**TCDM_01002 Serine/threonine protein phosphatase 2A regulatory subunit in Trypanosoma cruzi**

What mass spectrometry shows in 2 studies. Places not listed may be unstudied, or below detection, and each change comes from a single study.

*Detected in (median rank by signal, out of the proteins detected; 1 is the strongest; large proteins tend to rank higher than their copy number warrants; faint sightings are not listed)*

* cultured cells (Trypanosoma cruzi with Rattus norvegicus) [no. 720 of 3100 (1 study)]
* cultured cells [no. 1100 of 3400 (2 studies, 950 to 1200)]

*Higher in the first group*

* amastigotes vs epimastigotes — Trypanosoma cruzi Sylvio X10 amastigotes purified from infected H9-C2 cardiomyocyte cultures vs Trypanosoma cruzi Sylvio X10 epimastigotes from axenic culture — 2-fold (n=4)
* cell-derived trypomastigotes vs epimastigotes — Trypanosoma cruzi Sylvio X10 cell culture-derived trypomastigotes from infected H9-C2 cardiomyocyte cultures vs Trypanosoma cruzi Sylvio X10 epimastigotes from axenic culture — 1.3-fold (n=4)